# Leishmania donovani 60S acidic ribosomal protein P2, putative (LDBPK_303780) [E9BMC1]

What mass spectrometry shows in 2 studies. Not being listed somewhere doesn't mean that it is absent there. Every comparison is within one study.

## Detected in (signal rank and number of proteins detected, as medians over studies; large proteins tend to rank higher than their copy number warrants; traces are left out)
cultured cells: no. 460 of 5800 (2 studies, 86 to 830)
axenic amastigotes: no. 520 of 2500 (1 study)

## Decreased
48 h putrescine starvation vs putrescine-supplemented 0 h — Leishmania donovani ornithine decarboxylase deletion (del-odc) promastigotes — 2.4x (n=3)